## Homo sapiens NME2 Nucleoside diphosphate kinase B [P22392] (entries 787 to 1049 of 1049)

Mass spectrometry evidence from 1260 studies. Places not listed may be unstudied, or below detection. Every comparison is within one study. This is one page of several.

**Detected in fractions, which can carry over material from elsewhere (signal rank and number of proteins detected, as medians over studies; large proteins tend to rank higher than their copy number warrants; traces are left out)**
* HEK293 cells, mitochondria | #180 of 2900 (5 studies, 120 to 220)
* A549 cells, late endosomes (Homo sapiens with Influenza A virus) | #280 of 7200 (1 study)
* HBEC3-KT cells, culture medium | #71 of 460 (1 study)
* H1703 cells, culture medium | #110 of 1100 (1 study)
* 1411H cells, culture medium | #110 of 990 (1 study)
* SW1573 cells, culture medium | #100 of 970 (1 study)
* Huh7 cells, culture medium | #130 of 1400 (1 study)
* vascular smooth muscle cells, extracellular vesicles | #220 of 3900 (1 study)
* A549 cells, early endosomes (Homo sapiens with Influenza A virus) | #300 of 7400 (1 study)
* MIA PaCa-2 cells, soluble fraction | #160 of 2000 (1 study)
* blood, depleted of abundant proteins | #94 of 710 (1 study)
* HL-60 cells, nucleus | #150 of 1900 (1 study)
* neuroblastoma xenograft, plasma membrane | #230 of 4300 (1 study)
* HAP1 cells, mitochondria | #190 of 2700 (1 study)
* PANC-1 cells, extracellular vesicles | #180 of 2500 (1 study)
* HIPEC cells, extracellular vesicles (Homo sapiens with Human betaherpesvirus 5) | #180 of 2300 (1 study)
* BEAS-2B cells, cytoplasm | #230 of 3800 (1 study)
* HEK293F cells, microsomes | #220 of 3500 (1 study)
* pancreatic cancer cell lines, culture medium | #160 of 1800 (1 study)
* MDA-MB-231 cells, culture medium | #150 of 1700 (2 studies, 130 to 180)
* fibroblasts, culture medium | #75 of 400 (1 study)
* SH-SY5Y cells, extracellular neuromelanin-like granules | #160 of 1900 (1 study)
* MOLM-14 cells, extracellular vesicles | #210 of 2800 (1 study)
* MDA-MB-231 cells, membranes | #270 of 4300 (1 study)
* HEK293 cells, soluble fraction | #270 of 4300 (1 study)
* MDA-MB-231 cells, sheddome supernatant | #190 of 2100 (1 study)
* neutrophils, cytosol | #160 of 1500 (1 study)
* SH-SY5Y cells, mitochondria | #220 of 3000 (1 study)
* AsPC-1 cells, culture medium | #150 of 1300 (1 study)
* aorta, whole extract | #190 of 2000 (1 study)
* Jurkat cells, SMA-resistant membranes | #160 of 1500 (1 study)
* platelets, secretome | #190 of 1900 (1 study)
* HBEC34-KT cells, culture medium | #320 of 5000 (1 study)
* HEK293T cells, mitochondria | #240 of 2700 (2 studies)
* HEK293T cells, culture medium | #180 of 1600 (1 study)
* HIPEC cells, extracellular vesicles | #220 of 2200 (1 study)
* H3255 cells, culture medium | #130 of 840 (1 study)
* foreskin fibroblasts, cytoplasm | #350 of 5900 (1 study)
* NALM-6 cells, SMA-resistant membranes | #110 of 580 (1 study)
* pancreatic cancer cell lines, nucleus | #250 of 2800 (1 study)
* HCC4011 cells, culture medium | #140 of 850 (1 study)
* H69AR cells, membranes | #140 of 830 (1 study)
* lung microvascular endothelial cells, culture medium | #82 of 300 (1 study)
* mesenchymal stromal cells, extracellular vesicles | #220 of 2200 (1 study)
* K562 cells, SMA-resistant membranes | #130 of 710 (1 study)
* stomach, ultrafiltrate below 10 kDa | #200 of 1700 (1 study)
* HEK293T cells, FUS droplets | #240 of 2400 (1 study)
* neutrophils, neutrophil extracellular traps | #130 of 640 (1 study)
* liver, RIPA-soluble fraction | #240 of 2200 (1 study)
* endometrial tumor, extracellular vesicles | #160 of 900 (1 study)
* HEK293F cells, sucrose cushion pellet | #240 of 2000 (1 study)
* THP-1 cells, culture medium | #240 of 2000 (1 study)
* HCC4006 cells, culture medium | #160 of 850 (1 study)
* glioma cells, extracellular vesicles | #170 of 980 (1 study)
* MRC-5 cells, extracellular vesicles | #160 of 830 (1 study)
* Jurkat cells, extracellular vesicles | #330 of 3600 (1 study)
* DOK cells, migrasomes | #260 of 2300 (1 study)
* umbilical vein endothelial cells, mitochondria | #300 of 2900 (1 study)
* HEK293T cells, extracellular vesicles | #270 of 2300 (4 studies, 200 to 320)
* blood plasma, depleted of abundant proteins | #360 of 3900 (2 studies, 350 to 360)
* THP-1 macrophages, culture medium | #200 of 1200 (2 studies, 71 to 320)
* gastric mucus, mucus | #180 of 970 (1 study)
* HEK293F cells, nucleus | #410 of 5100 (1 study)
* ARPE-19 cells, extracellular vesicles | #240 of 1700 (1 study)
* salivary pellicle, pellicle | #120 of 450 (1 study)
* NB-19 cells, culture medium | #160 of 750 (1 study)
* dermis, salt-extractable matrix | #150 of 640 (1 study)
* COLO 205 cells, extracellular vesicles | #280 of 2100 (1 study)
* lung, soluble fraction | #290 of 2300 (1 study)
* AC16 cells, extracellular vesicles | #280 of 2000 (1 study)
* aorta, heparin cation exchange peak | #270 of 1900 (1 study)
* brain, extracellular vesicles | #310 of 2400 (2 studies)
* MCF7 cells, extracellular vesicles | #330 of 2600 (1 study)
* iPSC-derived cardiac fibroblast matrix, decellularized extracellular matrix | #510 of 5700 (1 study)
* lung, insoluble fraction | #250 of 1400 (1 study)
* skin, amyloid fibril extract | #300 of 1900 (1 study)
* HCT116 cells, mitochondria | #380 of 2700 (1 study)
* lung adenocarcinoma cell lines, membranes | #350 of 2200 (1 study)
* HCT116 cells, membranes | #420 of 3100 (2 studies, 390 to 450)
* engineered vascular tissue, ECM-enriched extract (guanidine) | #670 of 7800 (1 study)
* Jurkat cells, nucleus | #340 of 1900 (1 study)
* NCCIT cells, membranes | #460 of 3400 (1 study)
* AMO-1 cells, cell surface | #470 of 3400 (1 study)
* Caco-2 cells, extracellular vesicles | #340 of 1700 (1 study)
* myotubes, culture medium | #420 of 2500 (1 study)
* U2OS cells, mitochondrial membranes | #520 of 3600 (1 study)
* CD4+ T cells, extracellular vesicles | #280 of 1000 (1 study)
* induced pluripotent stem cells, mitochondria-enriched membranes | #510 of 3300 (1 study)
* appendix, lysosome-enriched fraction | #420 of 2100 (1 study)
* HUVEC, extracellular matrix deposit | #380 of 1700 (1 study)
* glioblastoma cells, mitochondria-associated membranes | #800 of 7500 (1 study)
* hippocampus, RIPA buffer extract | #610 of 4200 (1 study)
* MM.1S cells, cell surface | #520 of 2900 (1 study)
* 16HBE14o- cells, extracellular vesicles | #330 of 1200 (1 study)
* SW480 cells, extracellular vesicles | #440 of 2000 (1 study)
* RPE1 cells, DNA-protein cross-links | #460 of 2200 (1 study)
* Brodmann area 39 cortex, sarkosyl-insoluble fraction | #350 of 1200 (1 study)
* HEK293 cells, Sarkosyl-soluble fraction | #590 of 3300 (1 study)
* HEK293 cells, nucleus | #360 of 1200 (1 study)
* retinal pigment epithelium, mitochondria-enriched fraction | #680 of 4100 (1 study)
* breast fibroblasts, extracellular vesicles | #460 of 1900 (1 study)
* aorta, anion exchange late peak | #440 of 1700 (1 study)
* MDS-L cells, nucleus | #570 of 2400 (1 study)
* ARPE-19 cells, early endosomes | #620 of 2600 (1 study)
* LNCaP cells, extracellular vesicles | #780 of 3800 (1 study)
* HEK293 cells, exported nanoparticle-condensate complexes | #640 of 2500 (1 study)
* liver, microsomes | #800 of 3800 (1 study)
* angular gyrus, sarkosyl-insoluble fraction | #1200 of 7500 (1 study)
* NCI-H358 tumoroids, extracellular matrix extract | #720 of 2500 (1 study)
* amniotic fluid, extracellular vesicles | #940 of 4100 (2 studies, 650 to 1200)
* liver, low-speed pellet | #890 of 3600 (1 study)
* hippocampus, lysis buffer extract | #1300 of 4300 (1 study)
* metastatic melanoma tissue, extracellular vesicles | #1500 of 6000 (1 study)

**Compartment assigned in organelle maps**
* cytosol | Flp-In 293 cells, SGBS adipocytes, SGBS preadipocytes, THP-1 cells, HaCaT cells, A549 cells

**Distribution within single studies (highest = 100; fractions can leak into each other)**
* autonomic ganglia cancer cell lines 100, haematopoietic and lymphoid cancer cell lines 78, prostate cancer cell lines 78, bone cancer cell lines 67, down to upper aerodigestive tract cancer cell lines 38
* hepatic stellate cells 100, liver sinusoidal endothelial cells 88, hepatocytes 49, Kupffer cells 34
* RKO cells 100, HT-29 cells 79, induced pluripotent stem cells 53
* epidermis 100, stratum corneum 46, dermis 24, subcutis 21
* Mono-Mac-6 cells 100, MM6 cells 99, Kasumi-1 cells 92, SET-2 cells 87, down to ML-2 cells 37
* SK-MEL-1 cells 100, SH-4 cells 79, SK-MEL-3 cells 78, G-361 cells 65, down to RPMI-7951 cells 35
* COR-L24 cells 100, TT cells 73, SU.86.86 cells 62, KYSE-270 cells 36
* SK-N-AS cells 100, HEK293T cells 73, Jurkat cells 47, CAL-33 cells 42
* adipocytes 100, white adipose tissue 78, stromal vascular fraction 50
* U266 cells extracellular vesicles 100, MM.1S cells extracellular vesicles 83, H929 cells extracellular vesicles 17
* MIA PaCa-2 cells 100, PANC-1 cells 77, SW1990 cells 56, Panc 10.05 cells 44, down to HPAC cells 38
* JHOC-5 cells 100, SK-OV-3 cells 94, KURAMOCHI cells 93, NIH:OVCAR-3 cells 80, down to A2780 cells 47
* fractions of neural stem cells: cytosol 100, whole 67, nucleus 29
* fractions of DiFi cells: non-vesicular fraction 100, heavy extracellular vesicles 20, extracellular vesicles 19
* fractions of HEK293T cells: whole 100, microsomes 60, REEP5-positive ER membrane vesicles 33
* fractions of aorta: whole extract 100, heparin cation exchange peak 63, anion exchange late peak 20
* fractions of MDA-MB-231 cells: large extracellular vesicles 100, blebbisomes 76, motile vesicles 67, small extracellular vesicles 19

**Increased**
* bone metastatic 786-O BM vs parental 786-O luc, in extracellular vesicles from culture supernatant of human 786-O luciferase-expressing renal cell carcinoma cells: 3.7x (n=3)
* gemcitabine (20 nM, 24 h) vs untreated, in human A375 melanoma cells: 2.8x (n=3)
* about 31-33 weeks vs about 20 weeks of gestation, in albumin-depleted amniotic fluid from pregnant women: 4.3x (n=7)
* SARS-CoV-2 infection vs mock, in primary human brain astrocytes cultured from healthy cortical tissue: 1.5x (n=3)
* EBV infection (2 days) vs uninfected, in primary B cells isolated from human peripheral blood and cultured: 1.7x (n=3)
* EBV infection (4 days) vs uninfected, in primary B cells isolated from human peripheral blood and cultured: 2.4x (n=3)
* EBV infection (7 days) vs uninfected, in primary B cells isolated from human peripheral blood and cultured: 2.3x (n=3)
* EBV infection (14 days) vs uninfected, in primary B cells isolated from human peripheral blood and cultured: 2.2x (n=3)
* EBV infection (28 days) vs uninfected, in primary B cells isolated from human peripheral blood and cultured: 2.2x (n=3)
* activated platelet-rich plasma vs platelet-poor plasma, in blood plasma fractions of elderly patients after depletion of abundant proteins: 1.8x (n=32)
* COPD patients vs healthy controls, in extracellular vesicles isolated by size-exclusion chromatography from bronchoalveolar lavage fluid of adults: 3x (n=11)
* SARS-CoV-2 infection (24 h) vs mock, in human Calu-3 cells: 2.1x (n=3)
* hESC-macrophage engraftment vs no macrophages, day 3, in engineered cardiac microtissues from human embryonic stem cell-derived cardiomyocytes and fibroblasts: 1.6x (n=7)
* STBD1 siRNA knockdown vs control siRNA, in human clear cell renal cell carcinoma (ccRCC) cell line cells: 1.5x (n=3)
* subarachnoid hemorrhage vs control, in cerebrospinal fluid from human patients: 2x (n=4)
* 48 h after BCR stimulation vs before stimulation, in primary chronic lymphocytic leukemia B cells from peripheral blood of patients, cultured ex vivo: 1.6x (n=6)
* 96 h after BCR stimulation vs before stimulation, in primary chronic lymphocytic leukemia B cells from peripheral blood of patients, cultured ex vivo: 1.9x (n=6)
* HNF4A DNA-binding domain deletion vs wild type, at day 16, in immature hepatocytes (day 16 of differentiation) derived from human embryonic stem cells: 1.6x (n=4)
* ATP6V1E1 knockdown vs non-targeting control, in lysosomes isolated by Lyso-IP from human K562 CRISPRi cells (total lysosomal extract): 1.7x (n=3)
* day 34 vs day 22 of differentiation, in kidney organoids differentiated from human induced pluripotent stem cells: 1.9x (n=3)
* NASH vs healthy liver, in liver biopsies from adults: 1.7x (n=4)
* LNCaP prostate cancer cells vs benign RWPE-1 cells, both in MEM, in human LNCaP prostate cancer cells vs human RWPE-1 benign prostate epithelial cells: 1.5x (n=3)
* classical Hodgkin lymphoma cells vs small lymphocytic lymphoma cells, in laser-microdissected cells from FFPE lymph node tissue of a patient with composite lymphoma: 2.2x (n=4, technical repeats)
* transformed M1B26 cells vs MCF10A cells, in FACS-sorted green-labelled human M1B26 cells (transformed MCF10A derivative) vs FACS-sorted red-labelled human MCF10A breast epithelial cells: 1.5x (n=5)
* stimulation (anti-CD3/CD28, IL-12, IL-18, 18 h) vs IL-2 only, in IL-2 expanded human MAIT cells isolated from blood and cultured: 1.6x (n=4)
* palbociclib (7 days) vs DMSO, serum-free medium for the last 24 h, in human MDA-MB-231 breast cancer cells: 1.4x (n=3)
* palbociclib (7 days) vs DMSO, in serum-free culture medium of human MDA-MB-231 breast cancer cells: 1.7x (n=3)
* 100 nM crenolanib vs DMSO control, in extracellular vesicles secreted by human MOLM-14 acute myeloid leukemia cells: 1.3x (n=3)
* 10 nM crenolanib plus 50 nM HPI-1 vs DMSO control, in extracellular vesicles secreted by human MOLM-14 acute myeloid leukemia cells: 1.3x (n=3)
* PC3 prostate cancer cells vs benign RWPE-1 cells, both in MEM, in human PC3 prostate cancer cells vs human RWPE-1 benign prostate epithelial cells: 2.1x (n=3)
* 48 h after enzymatic dissociation vs undissociated monolayer, in human induced pluripotent stem cell-derived retinal pigment epithelium monolayers: 1.4x (n=3)
* palbociclib alone (enlarged) vs palbociclib plus Torin1 for 6 days, in human RPE1 cells arrested in G1 with palbociclib: 1.4x (n=3)
* postoperative leakage vs no leakage, day 1 after surgery, in postoperative abdominal drain fluid from patients after pancreatic surgery: 1.7x (n=14)
* postoperative leakage vs no leakage, day 3 after surgery, in postoperative abdominal drain fluid from patients after pancreatic surgery: 1.8x (n=14)
* early-onset Alzheimer's disease vs age-matched cognitively unimpaired younger controls, in post-mortem middle temporal lobe grey matter from human donors: 1.7x (n=11)
* type B3 thymoma vs type A thymoma, in human thymus tissue: 1.9x (n=5)
* H2O2 (5 min) vs untreated, in chromatin fraction of human U2OS cells: 4x (n=4)
* H2O2 (20 min) vs untreated, in chromatin fraction of human U2OS cells: 2.3x (n=4)
* stage T1 grade 2-3 vs stage Ta grade 1 tumours, in urothelial bladder cancer tissue from patients: 2.5x (n=6)
* stage T2-T3 grade 3 vs stage Ta grade 1 tumours, in urothelial bladder cancer tissue from patients: 2.7x (n=6)
* reconditioning with whole blood vs decellularized, in tissue-engineered human veins: 4.7x (n=15)
* osteoblastic vs osteolytic prostate cancer bone metastasis, in decalcified lumbar vertebral cancellous bone from human cadavers: 1.3x (n=14)

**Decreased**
* 14 days of differentiation (PBS) vs undifferentiated, in human neural stem cells differentiated in culture for 14 days vs human neural stem cells in culture: 1.9x (n=3)
* 30 days of differentiation vs undifferentiated stem cells, in human neocortex-derived neuroepithelial stem cell cultures: 3.6x (n=3)
* 60 days of differentiation vs undifferentiated stem cells, in human neocortex-derived neuroepithelial stem cell cultures: 4.3x (n=3)
* 90 days of differentiation vs undifferentiated stem cells, in human neocortex-derived neuroepithelial stem cell cultures: 2.8x (n=3)
* 120 days of differentiation vs undifferentiated stem cells, in human neocortex-derived neuroepithelial stem cell cultures: 2.3x (n=2)
* cPDS vs untreated, in human HEK293T cells: 1.6x (n=5)
* MG132 (from 2 h after infection) vs no MG132, in vaccinia virus infection at 12 h, in human HFFF-TERT fibroblasts: 1.5x (n=3)
* 50 µM mitragynine (24 h) vs DMSO vehicle, in human HT-29 colorectal adenocarcinoma cells: 2.1x (n=5)
* MERS-CoV infection (24 h) vs mock, in human Huh7 hepatoma cells: 1.4x (n=3)
* induced hepatocytes vs iPSCs, both control, in induced hepatocytes differentiated from human iPSCs in culture vs human induced pluripotent stem cells: 2.3x (n=5)
* Ngn2-induced neurons (18 days) vs hiPSCs, in human hiPSC-derived Ngn2-induced neurons vs human hiPSCs: 1.9x (n=2)
* day 2 vs day 0 of neuronal differentiation, in H9 human embryonic stem cells differentiating into induced neurons by NGN2 induction: 1.5x (n=2)
* day 4 vs day 0 of neuronal differentiation, in H9 human embryonic stem cells differentiating into induced neurons by NGN2 induction: 2x (n=2)
* day 6 vs day 0 of neuronal differentiation, in H9 human embryonic stem cells differentiating into induced neurons by NGN2 induction: 2.7x (n=2)
* day 8 vs day 0 of neuronal differentiation, in H9 human embryonic stem cells differentiating into induced neurons by NGN2 induction: 2.5x (n=2); this study has 2 more such comparisons
* 9 days of differentiation vs undifferentiated iPSCs, in human iPSC-derived NGN2-induced glial-free excitatory neurons (igNeurons) differentiated from iPSCs: 1.9x (n=3)
* day 40 neurons vs undifferentiated iPSCs, in human iPSC-derived NGN2-induced glial-free excitatory neurons (igNeurons) differentiated from iPSCs: 1.7x (n=3)
* day 7 of neuronal induction vs undifferentiated iPSCs, in human iPSC-derived cells carrying doxycycline-inducible NGN2, cultured feeder-free: 1.6x (n=3)
* day 14 of neuronal induction vs undifferentiated iPSCs, in human iPSC-derived cells carrying doxycycline-inducible NGN2, cultured feeder-free: 1.8x (n=3)
* iPSC 201B7 vs parental dermal fibroblasts, in human induced pluripotent stem cells 201B7 vs human dermal fibroblasts HDF1388 in culture: 2x (n=3)
* day 4 of differentiation vs day 0 iPSCs, in human Ff-I01 iPSCs differentiated into hepatocyte-like cells in 2D culture: 6.7x (n=2)
* day 7 of differentiation vs day 0 iPSCs, in human Ff-I01 iPSCs differentiated into hepatocyte-like cells in 2D culture: 6.7x (n=3)
* day 9 of differentiation vs day 0 iPSCs, in human Ff-I01 iPSCs differentiated into hepatocyte-like cells in 2D culture: 8x (n=3)
* day 11 of differentiation vs day 0 iPSCs, in human Ff-I01 iPSCs differentiated into hepatocyte-like cells in 2D culture: 7.9x (n=3)
* day 15 of differentiation vs day 0, wild type, in human LUHMES cells differentiated towards neurons in culture: 2.3x (n=3)
* CL1-5 cell line vs CL1-0 cell line, in membrane proteins from human lung adenocarcinoma cell lines: 1.5x (n=3)
* co-culture with neural progenitor cells vs spheroids alone, in human MCF-7 breast cancer cells FACS-sorted from 3D spheroids: 1.8x (n=4)
* long-term estrogen-deprived (LTED) cells in their own estrogen-free medium vs parental cells in normal medium, in human MCF7 breast cancer cells: 1.5x (n=3)
* NPC1 knockout vs wild type, in human MNT-1 melanoma cells: 3.2x (n=3)
* differentiation time point 10 vs time point 1, in human iPSC-derived patterned motor neurons: 2.8x (n=2)
* 500 nM brequinar (7 days) vs DMSO, in human PaTu-8902 pancreatic cancer cells: 1.4x (n=3)
* long-term zinc treatment vs untreated, in human PC-3 prostate cancer cells: 1.8x (n=3)
* day 8 vs day 0 of neuronal induction, 2D culture, in human ReNcell neural stem cells differentiated into neurons: 1.4x (n=2)
* day 8 vs day 0 of neuronal induction, 3D culture, in human ReNcell neural stem cells differentiated into neurons: 1.6x (n=2)
* day 18 vs day 0 of neuronal induction, 3D culture, in human ReNcell neural stem cells differentiated into neurons: 2x (n=2)
* CTCF degradation by IAA (48 h) vs untreated, in human SEM B-cell acute lymphoblastic leukemia cells carrying an auxin-inducible degron on CTCF: 1.3x (n=3)
* differentiated vs undifferentiated, wild type, in human SH-SY5Y neuroblastoma cells: 2x (n=3)
* PMA-differentiated M0 macrophages vs undifferentiated THP-1 monocytes, in PMA-differentiated human THP-1 macrophages vs human THP-1 cells: 1.6x (n=3)
* prostratin vs untreated, in human U1 promonocytic cells latently infected with HIV-1: 1.5x (n=3)
* DON plus prostratin vs untreated, in human U1 promonocytic cells latently infected with HIV-1: 1.6x (n=3)
* olaparib vs DMSO, both ARH3 knockout with 90 min H2O2, in chromatin fraction of human U2OS ARH3 knockout cells: 1.6x (n=4)
* DON plus prostratin vs untreated, in human U937 promonocytic cells: 1.5x (n=3)

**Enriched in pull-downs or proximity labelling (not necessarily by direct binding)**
* RBM42-APEX2 pull-down vs parental control without APEX2, untreated, in streptavidin pull-downs of biotinylated nuclear proteins from human HCT116 cells: 9.9x (n=3)
* RBM42-APEX2 pull-down vs parental control without APEX2, both etoposide-treated, in streptavidin pull-downs of biotinylated nuclear proteins from human HCT116 cells: 11x (n=3)
* RPN1-biotin pull-down vs untagged wild-type control, not cross-linked, in streptavidin pull-downs from human HCT116 cells: 2.8x (n=2)
* alkyne probe ABP816 pull-down vs DMSO, in streptavidin pull-downs of probe-labelled HEK293 cell lysate: quantified only in Probe ABP816 (n=3)
* alkyne probe ABP865 pull-down vs DMSO, in streptavidin pull-downs of probe-labelled HEK293 cell lysate: quantified only in Probe ABP865 (n=3)
* FLAG-TOM20 pull-down vs control pull-down, in anti-FLAG pull-downs of mitochondria from human HEK293 Flp-In T-REx cells: 13x (n=4)
* GFP-NRBP1 pull-down vs wild-type cells (no GFP), untreated, in anti-GFP pull-downs from human HEK293 cells: 2.3x (n=5, technical repeats)
* TOMM22-FLAG pull-down vs empty vector pull-down, in anti-FLAG pull-downs from mitochondria of human HEK293T cells: 2.7x (n=4)
* TOMM22-FLAG pull-down vs empty vector pull-down, both after tBu-PhoX crosslinking, in anti-FLAG pull-downs from mitochondria of human HEK293T cells: 17x (n=5)
* surface-biotinylated capture vs control capture, hypoxia, in streptavidin pull-downs from patient-derived glioblastoma culture U3017MG: quantified only in Surface hypoxia (n=3)
* endocytosed biotinylated capture vs control capture, hypoxia, in streptavidin pull-downs from patient-derived glioblastoma culture U3017MG: quantified only in Endocytosed hypoxia (n=3)
* FRS2-APEX2 pull-down vs FRS2-mNeonGreen no-APEX control, in serum-free medium, in streptavidin pull-downs of biotin-phenol-labeled proteins from human UW228 medulloblastoma cells expressing FRS2 fusions: 2.5x (n=3)

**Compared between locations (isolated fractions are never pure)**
* primary adipocytes vs stromal vascular fraction, in Homo sapiens: 1.7x higher (n=7)
* anion exchange late peak vs protein extract, in guanidine-HCl extracts of thoracic aortic aneurysm tissue from patients: 4.9x lower (n=4)
* density fraction 4 (endo-lysosomal-enriched EVs) vs fraction 1 (plasma membrane-enriched EVs), in extracellular vesicles isolated by density gradient from postmortem brain tissue of individuals with Alzheimer's disease: 2.1x lower (n=8)
* density fraction 8 vs fraction 1, in extracellular vesicles isolated by density gradient from postmortem brain tissue of individuals with Alzheimer's disease: 2.3x lower (n=5)
* nucleus vs cytoplasm in mock-infected cells, in Homo sapiens cultured cells: 4.5x lower (n=4)
* cultured fibroblasts vs cultured keratinocytes, in Homo sapiens: 2.6x higher (n=5)
* exomeres vs extracellular vesicle pellet, 2D culture, in conditioned medium of human DiFi colorectal cancer cells: 8.5x higher (n=3)
* supermeres vs extracellular vesicle pellet, 2D culture, in conditioned medium of human DiFi colorectal cancer cells: 9.7x higher (n=3)
* exomeres vs extracellular vesicle pellet, 3D culture, in conditioned medium of human DiFi colorectal cancer cells: 2.5x higher (n=3)
* supermeres vs extracellular vesicle pellet, 3D culture, in conditioned medium of human DiFi colorectal cancer cells: 2.4x higher (n=3)
* non-vesicular fraction vs small EVs, in conditioned medium of human DiFi colorectal cancer cells grown in a 3D hollow-fiber bioreactor: 4x higher (n=4)
* FOXJ1-positive vs FOXJ1-negative epithelium, in laser-microdissected epithelial cells from human fallopian tube lesions and high-grade serous carcinoma: 1.7x lower (n=25)
* fibroblasts vs embryonic stem cells, in Homo sapiens: 1.8x lower (n=3)
* nuclear vs cytoplasmic fraction, mock-infected, in Homo sapiens foreskin fibroblasts: 8.8x lower (n=3)
* HCT116 vs HCT15 cells, both with BSA vehicle, in Homo sapiens: 1.7x higher (n=6)
* nuclear fraction vs cytoplasmic fraction, in Homo sapiens HEK293F cells: 7.8x lower (n=4)
* microsomes vs cell lysate, in human HEK293T cells expressing cleavable epitope-tagged REEP5: 1.7x lower (n=3)
* microsomes vs cell lysate, in human HEK293T cells expressing cleavable epitope-tagged SEC61b: 1.5x lower (n=3)
* hepatic stellate cells vs hepatocytes, in Homo sapiens: 2x higher (n=3)
* HT-29 cells vs iPSCs, in Homo sapiens: 1.5x higher (n=3)
* liver sinusoidal endothelial cells vs hepatocytes, in Homo sapiens: 1.8x higher (n=3)
* MoVes vs small EVs, in extracellular vesicles from human MDA-MB-231 breast cancer cells: 3.7x higher (n=3)
* extracellular vesicle fraction vs soluble factor fraction, in serum-free conditioned medium of human MRC5 lung fibroblasts: 13x lower (n=5)
* nucleus vs whole cell input, in human neural stem cells: 2.3x lower (n=4)
* nucleus vs cytosol, in human neural stem cells: 3.4x lower (n=4)
* ductal organoids vs exocrine tissue, in Homo sapiens: 3.3x higher (n=2)
* RKO cells vs iPSCs, in Homo sapiens: 1.9x higher (n=3)
* SCC-25 cells vs HSC-6 cells, in Homo sapiens: 1.6x lower (n=3)
* whole adipose tissue vs stromal vascular fraction, in Homo sapiens: 1.6x higher (n=7)

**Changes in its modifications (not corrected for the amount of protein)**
* K124 acetylation (P22392): HDAC3 knockout with catalytically inactive HDAC3 vs wild type, in human HAP1 cells: 1.6x lower (n=3)
* K26 acetylation (P22392): HDAC3 knockout with catalytically inactive HDAC3 vs wild type, in human HAP1 cells: 1.5x lower (n=3)
* K31 acetylation (P22392): HDAC3 knockout with catalytically inactive HDAC3 vs wild type, in human HAP1 cells: 1.8x lower (n=3)
* K39 acetylation (P22392): HDAC3 knockout with catalytically inactive HDAC3 vs wild type, in human HAP1 cells: 1.6x lower (n=3)
* K49 acetylation (P22392): HDAC3 knockout with catalytically inactive HDAC3 vs wild type, in human HAP1 cells: 2.1x lower (n=3)
* S120 phosphorylation (P22392): differentiated adipocytes (solvent) vs preadipocytes, in differentiated human SGBS adipocytes at day 12 vs human SGBS preadipocytes: 2.6x lower (n=4)
* S122 phosphorylation (P22392): differentiated adipocytes (solvent) vs preadipocytes, in differentiated human SGBS adipocytes at day 12 vs human SGBS preadipocytes: 2.1x lower (n=4)